ybdG, Mechanosensing system component YbdG in Escherichia coli [P0AAT4]

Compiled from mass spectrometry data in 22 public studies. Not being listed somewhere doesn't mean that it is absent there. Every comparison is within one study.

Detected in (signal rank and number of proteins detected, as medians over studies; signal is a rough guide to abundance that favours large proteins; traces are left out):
  cultured cells	no. 1200 of 2200 (18 studies, middle half 1000 to 1400)
  cultured cells (Escherichia coli with Escherichia virus T7)	no. 1700 of 2700 (1 study)

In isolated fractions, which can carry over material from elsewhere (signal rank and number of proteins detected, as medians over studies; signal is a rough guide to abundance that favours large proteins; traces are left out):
  cultured cells, membrane vesicles, gradient fraction 4	no. 160 of 2000 (1 study)
  cultured cells, membrane vesicles, gradient fraction 5	no. 200 of 2000 (1 study)
  cultured cells, membrane vesicles, gradient fraction 3	no. 190 of 1600 (1 study)
  cultured cells, membrane vesicles, gradient fraction 6	no. 280 of 2000 (1 study)
  cultured cells, protein aggregates	no. 310 of 2400 (1 study)
  cultured cells, membranes	no. 330 of 2000 (1 study)
  cultured cells, membrane vesicles, gradient fraction 7	no. 390 of 2000 (1 study)
  cultured cells, membrane vesicles, gradient fraction 11	no. 400 of 1900 (1 study)
  cultured cells, membrane vesicles, gradient fraction 8	no. 540 of 2000 (1 study)

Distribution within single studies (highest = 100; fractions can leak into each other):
  fractions of cultured cells: membrane vesicles, gradient fraction 4 100, membrane vesicles, gradient fraction 5 79, membrane vesicles, gradient fraction 3 79, membrane vesicles, gradient fraction 6 57, down to membrane vesicles 27
  fractions of cultured cells: Tris/Triton X-100-soluble fraction 100, Tris/SDS-soluble fraction 19

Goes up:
  Escherichia coli ATCC 25922 grown to early stationary phase in Mueller-Hinton broth; nitroxoline-resistant mutant M10 vs wild type: 1.6x (n=4)

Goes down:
  Escherichia coli K-12 MG1655 cells grown in MOPS glucose minimal medium; aerobic vs anaerobic growth, wild type: 1.6x (n=3)

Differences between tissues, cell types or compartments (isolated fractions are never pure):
  Escherichia coli K-12 MG1655 cells grown in LB to early stationary phase; Tris/Triton X-100-soluble fraction vs Tris-soluble fraction: quantified only in Triton-soluble (n=3)